## 16alpha-Hydroxy-DHEA 3-sulfate

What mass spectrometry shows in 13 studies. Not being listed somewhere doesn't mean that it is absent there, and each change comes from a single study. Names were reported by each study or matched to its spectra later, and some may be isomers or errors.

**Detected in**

- blood plasma (Homo sapiens)  9 studies
- blood serum (Homo sapiens)  4 studies
- urine (Homo sapiens)  3 studies
- blood serum (Homo sapiens with Plasmodium falciparum)  1 study
- feces (microbial community with Homo sapiens)  1 study

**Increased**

- obesity without neuropathy vs lean controls — blood plasma of obese adults vs blood plasma of lean adults without neuropathy — 1.9x (n=43)
- 4-day vegetarian diet vs habitual omnivorous diet — urine of healthy omnivorous adult women — 1.8x (n=35)